**uso1 General vesicular transport factor p115 in Danio rerio**

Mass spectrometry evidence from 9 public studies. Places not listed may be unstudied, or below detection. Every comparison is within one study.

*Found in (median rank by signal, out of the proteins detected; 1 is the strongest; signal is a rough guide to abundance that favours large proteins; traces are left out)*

gut	rank 140 of 480 (1 study)
PAC2 cells	rank 860 of 6400 (1 study)
atrium	rank 790 of 5300 (1 study)
ventricle	rank 870 of 5000 (1 study)
liver	rank 1100 of 5200 (1 study)
embryo	rank 940 of 3800 (1 study)
gastrointestinal tract	rank 810 of 1700 (1 study)
sperm	rank 1500 of 4700 (1 study)
eye	rank 1400 of 2700 (1 study)
larval trunk	rank 2100 of 5700 (1 study)